Title: SPTAN1, Spectrin alpha chain, non-erythrocytic 1 in Macaca mulatta [F7HLQ1]

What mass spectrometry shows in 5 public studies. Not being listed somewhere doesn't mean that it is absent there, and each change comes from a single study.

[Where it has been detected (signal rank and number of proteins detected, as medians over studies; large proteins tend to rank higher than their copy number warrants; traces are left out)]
• hippocampus	no. 110 of 5800 (1 study)
• frontal pole	no. 120 of 6000 (1 study)
• thyroid gland	no. 120 of 5000 (1 study)
• adrenal gland	no. 300 of 7100 (1 study)
• skin of back	no. 290 of 5300 (1 study)
• kidney	no. 330 of 5900 (1 study)
• dorsolateral prefrontal cortex	no. 170 of 1100 (1 study)
• ovary	no. 380 of 4400 (1 study)
• pituitary gland	no. 520 of 7200 (1 study)
• stomach	no. 520 of 6600 (1 study)
• duodenum	no. 580 of 5900 (1 study)
• ileocecum	no. 590 of 5300 (1 study)
• liver	no. 580 of 4900 (1 study)
• spleen	no. 680 of 6400 (1 study)
• cecum	no. 690 of 6500 (1 study)
• femoral vein	no. 500 of 3300 (1 study)
• entorhinal cortex	no. 340 of 1300 (1 study)
• primary visual cortex	no. 590 of 1200 (1 study)
• pancreas	no. 1400 of 5300 (1 study)
• supramarginal gyrus	no. 1900 of 6200 (1 study)
• hypothalamus	no. 2200 of 6100 (1 study)
• fallopian tube	no. 2400 of 6400 (1 study)
• skeletal muscle	no. 1400 of 2000 (1 study)
• facial skin	no. 1800 of 3400 (1 study)
• uterus	no. 2400 of 4800 (1 study)

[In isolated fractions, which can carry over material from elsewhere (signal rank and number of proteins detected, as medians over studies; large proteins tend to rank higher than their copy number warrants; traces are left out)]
• prefrontal cortex, heat-stable fraction	no. 17 of 1200 (1 study)
• lens nucleus, water-insoluble fraction	no. 14 of 270 (1 study)
• lens nucleus, water-soluble fraction	no. 21 of 180 (1 study)

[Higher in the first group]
• gestation day 110 vs day 85 — albumin-depleted amniotic fluid from pregnant rhesus macaques — 1.6x (n=7)

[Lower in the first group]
• gestation day 135 vs day 110 — albumin-depleted amniotic fluid from pregnant rhesus macaques — 2x (n=7)